# Ubc, Polyubiquitin-C in Rattus norvegicus

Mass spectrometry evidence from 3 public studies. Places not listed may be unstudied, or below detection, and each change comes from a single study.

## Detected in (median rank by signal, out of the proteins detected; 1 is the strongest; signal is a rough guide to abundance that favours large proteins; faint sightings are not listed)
intestinal fluid: rank 57 of 480 (1 study)

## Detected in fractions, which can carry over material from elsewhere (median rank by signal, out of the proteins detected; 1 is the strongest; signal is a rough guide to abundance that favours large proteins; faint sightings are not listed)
liver, microsomes: rank 220 of 5400 (1 study)
spleen, extracellular matrix extract: rank 92 of 480 (1 study)